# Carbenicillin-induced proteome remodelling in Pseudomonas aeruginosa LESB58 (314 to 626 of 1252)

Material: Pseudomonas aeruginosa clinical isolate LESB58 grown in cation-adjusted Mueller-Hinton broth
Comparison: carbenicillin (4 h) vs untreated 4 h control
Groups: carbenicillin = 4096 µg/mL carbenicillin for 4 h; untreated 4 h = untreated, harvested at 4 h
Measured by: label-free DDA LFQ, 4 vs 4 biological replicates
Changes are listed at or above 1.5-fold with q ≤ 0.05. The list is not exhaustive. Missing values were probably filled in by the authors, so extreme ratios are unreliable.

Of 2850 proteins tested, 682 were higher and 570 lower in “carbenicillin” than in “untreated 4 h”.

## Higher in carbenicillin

| symbol | protein | factor | replicates agreeing |
| --- | --- | --- | --- |
| PA1641 | Lipoprotein | 4x | 4/4 |
| PA2949 | Probable lipase | 4x | 4/4 |
| PA3728 | AAA family ATPase | 4x | 4/4 |
| tsi3 | Immune protein Tsi3 | 3.9x | 4/4 |
| cpo | Chloroperoxidase | 3.9x | 4/4 |
| tssB1 | Type VI secretion system sheath protein TssB1 | 3.9x | 4/4 |
| PA4390 | Peptide chain release factor RF-3 | 3.9x | 4/4 |
| tssC1 | Type VI secretion system sheath protein TssC1 | 3.9x | 4/4 |
| PA4360 | Chromosome segregation ATPase | 3.8x | 4/4 |
| PA4717 | Neutral zinc metallopeptidase | 3.8x | 4/4 |
| PA1395 | Lipoprotein | 3.8x | 4/4 |
| mrcB | Penicillin-binding protein 1B | 3.8x | 4/4 |
| tonB | Protein TonB | 3.8x | 4/4 |
| pmpM | Multidrug resistance protein PmpM | 3.7x | 4/4 |
| PA4323 | DUF58 domain-containing protein | 3.7x | 4/4 |
| tssK1 | Type VI secretion system baseplate component TssK1 | 3.7x | 4/4 |
| PA4785 | Probable acyl-CoA thiolase | 3.7x | 4/4 |
| gcd | Glucose dehydrogenase | 3.7x | 4/4 |
| PA0920 | Phosphatidylglycerol lysyltransferase | 3.7x | 4/4 |
| PA3402 | Multidrug resistance protein MdtA-like barrel-sandwich hybrid domain-containing protein | 3.7x | 4/4 |
| glpF | Glycerol uptake facilitator protein | 3.7x | 4/4 |
| PA0855 | DUF2804 domain-containing protein | 3.6x | 4/4 |
| PA3891 | Quaternary amine transport ATP-binding protein | 3.6x | 4/4 |
| pilB | Type IV pilus assembly ATPase PilB | 3.6x | 4/4 |
| ftsL | Cell division protein FtsL | 3.6x | 4/4 |
| PA2858 | ABC3 transporter permease C-terminal domain-containing protein | 3.6x | 4/4 |
| nhaP | Na(+)/H(+) antiporter NhaP | 3.6x | 4/4 |
| PA2537 | Probable acyltransferase | 3.6x | 4/4 |
| PA4029 | VTT domain-containing protein | 3.6x | 4/4 |
| PA2909 | Cobalt-precorrin-6A reductase | 3.5x | 4/4 |
| ftsB | Cell division protein FtsB | 3.5x | 4/4 |
| PA2728 | Uncharacterized protein | 3.5x | 4/4 |
| PA0736 | DUF2157 domain-containing protein | 3.5x | 4/4 |
| PA1807 | ABC-type dipeptide transporter | 3.5x | 4/4 |
| PA3958 | Endonuclease/exonuclease/phosphatase domain-containing protein | 3.5x | 4/4 |
| PA4793 | DUF4136 domain-containing protein | 3.5x | 4/4 |
| PA1530 | Uncharacterized protein | 3.5x | 4/4 |
| PA1433 | EAL domain-containing protein | 3.4x | 4/4 |
| PA1181 | Diguanylate cyclase | 3.4x | 4/4 |
| PA4394 | Small-conductance mechanosensitive channel | 3.4x | 4/4 |
| mreC | Cell shape-determining protein MreC | 3.4x | 4/4 |
| algR | Positive alginate biosynthesis regulatory protein | 3.3x | 4/4 |
| PA2573 | Probable chemotaxis transducer | 3.3x | 4/4 |
| PA2988 | Lipoprotein-releasing ABC transporter permease subunit | 3.3x | 4/4 |
| PA4320 | Protein-glutamine gamma-glutamyltransferase-like C-terminal domain-containing protein | 3.3x | 4/4 |
| cysT | Sulfate transport system permease protein CysT | 3.3x | 4/4 |
| PA0372 | Probable zinc protease | 3.3x | 4/4 |
| PA4374 | Probable Resistance-Nodulation-Cell Division (RND) efflux membrane fusion protein | 3.3x | 4/4 |
| PA1941 | Cytochrome c domain-containing protein | 3.3x | 4/4 |
| PA0371 | Insulinase family protein | 3.3x | 4/4 |
| PA3690 | P-type Zn(2+) transporter | 3.3x | 4/4 |
| PA0072 | Uncharacterized protein | 3.3x | 4/4 |
| PA3850 | DUF1963 domain-containing protein | 3.2x | 4/4 |
| UPI000188FBF0 |  | 3.2x | 4/4 |
| PA5273 | Uncharacterized protein | 3.2x | 4/4 |
| phoQ | Two-component sensor PhoQ | 3.2x | 4/4 |
| PA1611 | Sensory/regulatory protein RpfC | 3.2x | 4/4 |
| PA1132 | Uncharacterized protein | 3.2x | 4/4 |
| PA4513 | Probable oxidoreductase | 3.2x | 4/4 |
| PA5216 | Probable permease of ABC iron transporter | 3.2x | 4/4 |
| PA3649 | Putative zinc metalloprotease PA3649 | 3.1x | 4/4 |
| PA5183 | Glycine zipper domain-containing protein | 3.1x | 4/4 |
| PA3214 | ABC-type transport auxiliary lipoprotein component domain-containing protein | 3.1x | 4/4 |
| pbpG | D-alanyl-D-alanine endopeptidase | 3.1x | 4/4 |
| PA5008 | Heptose kinase | 3.1x | 4/4 |
| PA5333 | DUF4870 domain-containing protein | 3.1x | 4/4 |
| PA5257 | HemY N-terminal domain-containing protein | 3.1x | 4/4 |
| PA2899 | Probable transcriptional regulator | 3.1x | 4/4 |
| potA | Spermidine/putrescine import ATP-binding protein PotA | 3.1x | 4/4 |
| PA5002 | Uncharacterized protein | 3x | 4/4 |
| PA3212 | Probable ATP-binding component of ABC transporter | 3x | 4/4 |
| dsbD1 | Thiol:disulfide interchange protein DsbD 1 | 3x | 4/4 |
| PA2542 | Translocation and assembly module TamB C-terminal domain-containing protein | 3x | 4/4 |
| PA2789 | Transmembrane protein | 3x | 4/4 |
| oprH | PhoP/Q and low Mg2+ inducible outer membrane protein H1 | 3x | 4/4 |
| lptC | Lipopolysaccharide export system protein LptC | 3x | 4/4 |
| tolQ | Tol-Pal system protein TolQ | 3x | 4/4 |
| PA4454 | Mce/MlaD domain-containing protein | 3x | 4/4 |
| PA2986 | Lipoprotein-releasing ABC transporter permease subunit | 3x | 4/4 |
| PA3660 | Probable sodium/hydrogen antiporter | 3x | 4/4 |
| PA2527 | Probable Resistance-Nodulation-Cell Division (RND) efflux transporter | 3x | 4/4 |
| lolB | Outer-membrane lipoprotein LolB | 2.9x | 4/4 |
| PA5061 | Poly(3-hydroxyalkanoate) granule-associated protein PhaI | 2.9x | 4/4 |
| PA0833 | OmpA-like domain-containing protein | 2.9x | 4/4 |
| PA4579 | Uncharacterized protein | 2.9x | 4/4 |
| PA5037 | SPOR domain-containing protein | 2.9x | 4/4 |
| quiP | Acyl-homoserine lactone acylase QuiP | 2.9x | 4/4 |
| tse4 | Toxin protein Tse4 | 2.9x | 4/4 |
| retS | histidine kinase | 2.9x | 4/4 |
| PA5258 | Heme biosynthesis operon protein HemX | 2.9x | 4/4 |
| xcpY | Type II secretion system protein L | 2.9x | 4/4 |
| UPI000188FFC0 |  | 2.9x | 4/4 |
| PA3794 | Uncharacterized protein | 2.8x | 4/4 |
| wbpM | Nucleotide sugar epimerase/dehydratase WbpM | 2.8x | 4/4 |
| mexG | DoxX family protein | 2.8x | 4/4 |
| PA5146 | AsmA domain-containing protein | 2.8x | 4/4 |
| PA3828 | Lipopolysaccharide export system permease protein LptF | 2.8x | 4/4 |
| PA5194 | Phosphatidic acid phosphatase type 2/haloperoxidase domain-containing protein | 2.8x | 4/4 |
| PA4972 | DUF3298 domain-containing protein | 2.8x | 4/4 |
| PA4133 | cytochrome-c oxidase | 2.8x | 4/4 |
| PA2695 | DUF1615 domain-containing protein | 2.8x | 4/4 |
| mcpN | Methyl-accepting chemotaxis protein McpN | 2.8x | 4/4 |
| PA4036 | histidine kinase | 2.8x | 4/4 |
| PA5221 | Probable FAD-dependent monooxygenase | 2.7x | 4/4 |
| PA3669 | DUF4340 domain-containing protein | 2.7x | 4/4 |
| PA1116 | S1 motif domain-containing protein | 2.7x | 4/4 |
| PA1513 | Urate oxidase N-terminal domain-containing protein | 2.7x | 4/4 |
| PA3262 | Peptidyl-prolyl cis-trans isomerase | 2.7x | 4/4 |
| PA0853 | Probable oxidoreductase | 2.7x | 4/4 |
| plsB | Glycerol-3-phosphate acyltransferase | 2.7x | 4/4 |
| PA5022 | Mechanosensitive channel MscK | 2.7x | 4/4 |
| PA1652 | Transmembrane protein | 2.7x | 4/4 |
| PA1615 | Probable lipase | 2.7x | 4/4 |
| UPI0000396401 |  | 2.7x | 4/4 |
| fliO | Flagellar protein FliO | 2.7x | 4/4 |
| mrcA | Penicillin-binding protein 1A | 2.7x | 4/4 |
| PA5291 | Probable choline transporter | 2.7x | 4/4 |
| ftsX | Cell division protein FtsX | 2.6x | 4/4 |
| hcp1 | Protein hcp1 | 2.6x | 4/4 |
| PA2727 | Protein kinase domain-containing protein | 2.6x | 4/4 |
| mliC | Membrane-bound lysozyme inhibitor of C-type lysozyme | 2.6x | 4/4 |
| hflC | Protein HflC | 2.6x | 4/4 |
| PA1766 | ATP-grasp domain-containing protein | 2.6x | 4/4 |
| pilP | Type IV pilus inner membrane component PilP | 2.6x | 4/4 |
| PA4371 | Cytochrome c domain-containing protein | 2.6x | 4/4 |
| mexA | Multidrug resistance protein MexA | 2.6x | 4/4 |
| PA1170 | TerC family protein | 2.6x | 4/4 |
| PA1969 | Peptidase inhibitor I78 family protein | 2.6x | 4/4 |
| PA4842 | DUF2333 family protein | 2.6x | 4/4 |
| PA3213 | Mce/MlaD domain-containing protein | 2.6x | 4/4 |
| PA4222 | Probable ATP-binding component of ABC transporter | 2.6x | 4/4 |
| PA4582 | Band 7 domain-containing protein | 2.6x | 4/4 |
| gnuT | Gluconate permease | 2.6x | 4/4 |
| senC | SenC | 2.6x | 4/4 |
| lolD | Lipoprotein-releasing system ATP-binding protein LolD | 2.6x | 4/4 |
| PA2651 | AI-2E family transporter | 2.6x | 4/4 |
| lpxO2 | Lipopolysaccharide biosynthetic protein LpxO2 | 2.6x | 4/4 |
| ccmE | Cytochrome c-type biogenesis protein CcmE | 2.5x | 4/4 |
| PA1662 | Probable ClpA/B-type protease | 2.5x | 4/4 |
| PA3826 | RDD domain-containing protein | 2.5x | 4/4 |
| pilW | Type 4 fimbrial biogenesis protein PilW | 2.5x | 4/4 |
| glpT | Glycerol-3-phosphate transporter | 2.5x | 4/4 |
| PA4223 | Probable ATP-binding component of ABC transporter | 2.5x | 4/4 |
| PA1825 | Transmembrane protein | 2.5x | 4/4 |
| mscL | Large-conductance mechanosensitive channel | 2.5x | 4/4 |
| nuoN | NADH-quinone oxidoreductase subunit N | 2.5x | 4/4 |
| mexB | Multidrug resistance protein MexB | 2.5x | 4/4 |
| PA4455 | Intermembrane phospholipid transport system permease protein MlaE | 2.5x | 4/4 |
| PA5121 | Mechanosensitive ion channel family protein | 2.5x | 4/4 |
| PA3271 | histidine kinase | 2.5x | 4/4 |
| PA3848 | C4-dicarboxylate ABC transporter substrate-binding protein | 2.5x | 4/4 |
| PA3762 | NGG1p interacting factor NIF3 | 2.5x | 4/4 |
| spuG | Polyamine transport protein PotH | 2.5x | 4/4 |
| PA4375 | Probable Resistance-Nodulation-Cell Division (RND) efflux transporter | 2.5x | 4/4 |
| PA4461 | Lipopolysaccharide export system ATP-binding protein LptB | 2.5x | 4/4 |
| PA1832 | Probable protease | 2.4x | 4/4 |

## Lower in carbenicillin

| gene | protein name | factor | replicates agreeing |
| --- | --- | --- | --- |
| pscP | Translocation protein in type III secretion | 2.3x | 4/4 |
| PA5293 | Probable transcriptional regulator | 2.3x | 4/4 |
| PA3632 | UPF0033 domain-containing protein | 2.3x | 4/4 |
| PA3309 | UspA domain-containing protein | 2.3x | 4/4 |
| prpC | Citrate synthase | 2.3x | 4/4 |
| greB | Transcription elongation factor GreB | 2.3x | 4/4 |
| PA1789 | UspA domain-containing protein | 2.3x | 4/4 |
| aspC | Aspartate aminotransferase | 2.3x | 4/4 |
| phzA2/phzA1 | Phenazine biosynthesis protein PhzA2 | 2.3x | 4/4 |
| orn | Oligoribonuclease | 2.3x | 4/4 |
| PA1203 | Peroxiredoxin | 2.3x | 4/4 |
| PA3613 | Xylulose 5-phosphate/Fructose 6-phosphate phosphoketolase N-terminal domain-containing protein | 2.3x | 4/4 |
| PA3726 | YaeQ family protein | 2.3x | 4/4 |
| PA1518 | 5-hydroxyisourate hydrolase | 2.3x | 4/4 |
| PA2592 | Putrescine/agmatine-binding protein | 2.2x | 4/4 |
| UPI0001545FBE |  | 2.2x | 4/4 |
| PA3787 | M23 family metallopeptidase | 2.2x | 4/4 |
| hemF | Oxygen-dependent coproporphyrinogen-III oxidase | 2.2x | 4/4 |
| PA2902 | Solute-binding protein family 3/N-terminal domain-containing protein | 2.2x | 4/4 |
| liuR | Regulator of liu genes | 2.2x | 4/4 |
| PA2607 | Sulfurtransferase complex subunit TusB | 2.2x | 4/4 |
| fabV | Enoyl-[acyl-carrier-protein] reductase [NADH] | 2.2x | 4/4 |
| PA3470 | Nudix hydrolase domain-containing protein | 2.2x | 4/4 |
| speD | S-adenosylmethionine decarboxylase proenzyme | 2.2x | 4/4 |
| fdhE | Protein FdhE homolog | 2.2x | 4/4 |
| bioA | Adenosylmethionine-8-amino-7-oxononanoate aminotransferase | 2.2x | 4/4 |
| ppk2 | GDP-polyphosphate phosphotransferase | 2.2x | 4/4 |
| PA0745 | Probable enoyl-CoA hydratase/isomerase | 2.2x | 4/4 |
| ahcY | Adenosylhomocysteinase | 2.2x | 4/4 |
| ispH | 4-hydroxy-3-methylbut-2-enyl diphosphate reductase | 2.1x | 4/4 |
| cmoA | Carboxy-S-adenosyl-L-methionine synthase | 2.1x | 4/4 |
| rhlR | HTH-type quorum-sensing regulator RhlR | 2.1x | 4/4 |
| greA | Transcription elongation factor GreA | 2.1x | 4/4 |
| arcC | Carbamate kinase | 2.1x | 4/4 |
| mmsB | 3-hydroxyisobutyrate dehydrogenase | 2.1x | 4/4 |
| lexA | LexA repressor | 2.1x | 4/4 |
| PA0604 | Probable binding protein component of ABC transporter | 2.1x | 4/4 |
| ppnP | Pyrimidine/purine nucleoside phosphorylase | 2.1x | 4/4 |
| phoB | Phosphate regulon transcriptional regulatory protein PhoB | 2.1x | 4/4 |
| UPI000188FCCF |  | 2.1x | 4/4 |
| PA3347 | STAS domain-containing protein | 2.1x | 4/4 |
| nfxB | HTH-type transcriptional regulator NfxB | 2.1x | 4/4 |
| fahA | fumarylacetoacetase | 2.1x | 4/4 |
| prfA | Peptide chain release factor 1 | 2.1x | 4/4 |
| phnA | Anthranilate synthase component 1, pyocyanine specific | 2.1x | 4/4 |
| thrH | Phosphoserine phosphatase ThrH | 2.1x | 4/4 |
| PA4642 | Aminopeptidase | 2.1x | 4/4 |
| adk | Adenylate kinase | 2.1x | 4/4 |
| cysM | Cysteine synthase B | 2.1x | 4/4 |
| PA3208 | Putative NAD(P)H nitroreductase | 2.1x | 4/4 |
| surA | Chaperone SurA | 2.1x | 4/4 |
| PA4079 | Probable dehydrogenase | 2.1x | 4/4 |
| glpE | Thiosulfate sulfurtransferase GlpE | 2.1x | 4/4 |
| fabY | Beta-ketoacyl-[acyl-carrier-protein] synthase FabY | 2.1x | 4/4 |
| PA4738 | UPF0337 protein PA4738 | 2.1x | 4/4 |
| PA2553 | Probable acyl-CoA thiolase | 2.1x | 4/4 |
| ribF | Riboflavin biosynthesis protein | 2.1x | 4/4 |
| PA3440 | SMc04008-like domain-containing protein | 2.1x | 4/4 |
| lolA | Outer-membrane lipoprotein carrier protein | 2.1x | 4/4 |
| PA2805 | Chromosome partitioning protein ParA | 2x | 4/4 |
| apaG | Protein ApaG | 2x | 4/4 |
| iscU | Iron-sulfur cluster assembly scaffold protein IscU | 2x | 4/4 |
| hudA | Pyrrole-2-carboxylic acid decarboxylase | 2x | 4/4 |
| ssuB1 | Aliphatic sulfonates import ATP-binding protein SsuB 1 | 2x | 4/4 |
| PA5339 | RidA family protein | 2x | 4/4 |
| hisA | 1-(5-phosphoribosyl)-5-[(5-phosphoribosylamino)methylideneamino] imidazole-4-carboxamide isomerase | 2x | 4/4 |
| PA4333 | Fumarate hydratase class I | 2x | 4/4 |
| PA1225 | Probable NAD(P)H dehydrogenase | 2x | 4/4 |
| grpE | Protein GrpE | 2x | 4/4 |
| pscB | Type III export apparatus protein | 2x | 4/4 |
| yacG | DNA gyrase inhibitor YacG | 2x | 4/4 |
| PA3054 | Peptidase M14 domain-containing protein | 2x | 4/4 |
| nuh | Nonspecific ribonucleoside hydrolase | 2x | 4/4 |
| glcB | Malate synthase G | 2x | 4/4 |
| liuA | Isovaleryl-CoA dehydrogenase, mitochondrial | 2x | 4/4 |
| PA4872 | Oxaloacetate decarboxylase | 2x | 4/4 |
| PA2044 | Cysteine protease | 2x | 4/4 |
| PA5305 | DUF1318 domain-containing protein | 2x | 4/4 |
| PA2801 | Acyl-CoA thioesterase | 2x | 4/4 |
| PA0915 | DUF1456 family protein | 2x | 4/4 |
| phhC | Aromatic-amino-acid aminotransferase | 2x | 4/4 |
| PA3567 | Zinc-type alcohol dehydrogenase-like protein | 2x | 4/4 |
| pchB | Isochorismate pyruvate lyase | 2x | 4/4 |
| trxA | Thioredoxin | 2x | 4/4 |
| mtnB | Methylthioribulose-1-phosphate dehydratase | 2x | 4/4 |
| astA | Arginine N-succinyltransferase subunit alpha | 2x | 4/4 |
| PA4163 | Amidase domain-containing protein | 2x | 4/4 |
| PA2554 | Probable short-chain dehydrogenase | 2x | 4/4 |
| ribD | Riboflavin biosynthesis protein RibD | 2x | 4/4 |
| panC | Pantothenate synthetase | 2x | 4/4 |
| PA0068 | Uncharacterized protein | 2x | 4/4 |
| PA0102 | Carbonic anhydrase | 2x | 4/4 |
| cyaY | Iron-sulfur cluster assembly protein CyaY | 2x | 4/4 |
| fabG | 3-oxoacyl-[acyl-carrier-protein] reductase FabG | 2x | 4/4 |
| acsA1 | Acetyl-coenzyme A synthetase 1 | 2x | 4/4 |
| fabD | Malonyl CoA-acyl carrier protein transacylase | 1.9x | 4/4 |
| gcvH2 | Glycine cleavage system H protein 2 | 1.9x | 4/4 |
| holC | DNA polymerase III subunit chi | 1.9x | 4/4 |
| fpr | Ferredoxin--NADP reductase | 1.9x | 4/4 |
| pyrF | Orotidine 5'-phosphate decarboxylase | 1.9x | 4/4 |
| coaX | Type III pantothenate kinase | 1.9x | 4/4 |
| PA3130 | Acyl-CoA thioesterase | 1.9x | 4/4 |
| rhlI | Acyl-homoserine-lactone synthase | 1.9x | 4/4 |
| clpP1 | ATP-dependent Clp protease proteolytic subunit 1 | 1.9x | 4/4 |
| ppiC2 | Peptidyl-prolyl cis-trans isomerase C | 1.9x | 4/4 |
| ychF | Ribosome-binding ATPase YchF | 1.9x | 4/4 |
| PA4676 | Carbonic anhydrase | 1.9x | 4/4 |
| gloA1 | Lactoylglutathione lyase | 1.9x | 4/4 |
| phzS | 5-methylphenazine-1-carboxylate 1-monooxygenase | 1.9x | 4/4 |
| phhB | Pterin-4-alpha-carbinolamine dehydratase | 1.9x | 4/4 |
| maiA | Maleylacetoacetate isomerase | 1.9x | 4/4 |
| acpP1 | Acyl carrier protein 1 | 1.9x | 4/4 |
| PA4395 | Cyclic di-GMP-binding protein PA4395 | 1.9x | 4/4 |
| ndk | Nucleoside diphosphate kinase | 1.9x | 4/4 |
| PA4336 | DJ-1/PfpI domain-containing protein | 1.9x | 4/4 |
| PA2575 | Nitroreductase domain-containing protein | 1.9x | 4/4 |
| gatA | Glutamyl-tRNA(Gln) amidotransferase subunit A | 1.9x | 4/4 |
| ribC | Riboflavin synthase | 1.9x | 4/4 |
| PA1749 | N-acetyltransferase domain-containing protein | 1.9x | 4/4 |
| PA5285 | Transcriptional regulator SutA RNAP-binding domain-containing protein | 1.9x | 4/4 |
| pncB2 | Nicotinate phosphoribosyltransferase 2 | 1.9x | 4/4 |
| ackA | Acetate kinase | 1.9x | 4/4 |
| fliD | B-type flagellar hook-associated protein 2 | 1.9x | 4/4 |
| PA1768 | Retropepsin-like aspartic endopeptidase domain-containing protein | 1.9x | 4/4 |
| PA1677 | Isochorismatase-like domain-containing protein | 1.9x | 4/4 |
| efp | Elongation factor P | 1.9x | 4/4 |
| sodB | Superoxide dismutase [Fe] | 1.9x | 4/4 |
| liuC | 3-methylglutaconyl-CoA hydratase | 1.9x | 4/4 |
| PA0309 | DUF2059 domain-containing protein | 1.9x | 4/4 |
| gap | Glyceraldehyde-3-phosphate dehydrogenase | 1.9x | 4/4 |
| PA3533 | Glutaredoxin | 1.9x | 4/4 |
| PA4399 | Corrinoid adenosyltransferase | 1.9x | 4/4 |
| PA5062 | Polyhydroxyalkanoic acid system protein | 1.9x | 4/4 |
| metF | Methylenetetrahydrofolate reductase | 1.9x | 4/4 |
| pilY2 | Type 4 fimbrial biogenesis protein PilY2 | 1.9x | 4/4 |
| UPI000188FF3D |  | 1.9x | 4/4 |
| PA3967 | Globin domain-containing protein | 1.9x | 4/4 |
| PA3199 | YrdC-like domain-containing protein | 1.9x | 4/4 |
| trpC | Indole-3-glycerol phosphate synthase | 1.9x | 4/4 |
| cmoM | tRNA 5-carboxymethoxyuridine methyltransferase | 1.9x | 4/4 |
| mmsA | Methylmalonate-semialdehyde dehydrogenase [acylating] | 1.9x | 4/4 |
| PA2915 | Metallo-beta-lactamase domain-containing protein | 1.9x | 4/4 |
| PA0394 | Pyridoxal phosphate homeostasis protein | 1.9x | 4/4 |
| PA0794 | aconitate hydratase | 1.9x | 4/4 |
| frr | Ribosome-recycling factor | 1.9x | 4/4 |
| UPI000351023D |  | 1.9x | 4/4 |
| nadC | Nicotinate-nucleotide pyrophosphorylase [carboxylating] | 1.9x | 4/4 |
| PA1122 | Probable peptide deformylase | 1.9x | 4/4 |
| PA2491 | Probable oxidoreductase | 1.9x | 4/4 |
| astB | N-succinylarginine dihydrolase | 1.8x | 4/4 |
| PA3084 | DUF2797 domain-containing protein | 1.8x | 4/4 |
| PA4992 | NADP-dependent oxidoreductase domain-containing protein | 1.8x | 4/4 |
| prlC | oligopeptidase A | 1.8x | 4/4 |
| kdsB | 3-deoxy-manno-octulosonate cytidylyltransferase | 1.8x | 4/4 |
| cobO | Corrinoid adenosyltransferase | 1.8x | 4/4 |
| PA4899 | Probable aldehyde dehydrogenase | 1.8x | 4/4 |
| cheB1 | Protein-glutamate methylesterase/protein-glutamine glutaminase 1 | 1.8x | 4/4 |